Gp9 (Glycoprotein 9) in Rattus norvegicus

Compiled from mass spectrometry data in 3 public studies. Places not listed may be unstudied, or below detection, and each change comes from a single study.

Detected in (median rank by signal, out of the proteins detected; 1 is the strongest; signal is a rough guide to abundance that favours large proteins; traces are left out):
  blood | no. 91 of 1400 (1 study)

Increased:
  24 h after oleic acid vs before treatment, in lung tissue of rats: quantified only in 24 h OA (n=3)
  cryoapplication spinal cord injury site vs intact (15 h), in spinal cord of adult Sprague-Dawley rats: 6.5-fold (n=2)